Centrosomal protein of 72 kDa (Cep72), Rattus norvegicus [D3ZVQ1]

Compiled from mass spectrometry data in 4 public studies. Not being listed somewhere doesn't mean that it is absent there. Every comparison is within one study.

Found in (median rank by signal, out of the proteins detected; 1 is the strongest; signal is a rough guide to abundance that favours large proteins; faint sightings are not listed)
spermatocytes; no. 180 of 4300 (1 study)
spermatids; no. 240 of 4200 (1 study)
testis; no. 970 of 4400 (2 studies, 770 to 1200)
Sertoli cells; no. 1700 of 4400 (1 study)

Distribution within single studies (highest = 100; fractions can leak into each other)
testis 100

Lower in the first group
palmitate 0.4 mM (24 h) vs untreated [rat INS-1E insulinoma cells]: 1.9x (n=2)

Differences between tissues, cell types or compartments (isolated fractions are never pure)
testis vs kidney [Rattus norvegicus]: quantified only in testis (n=4)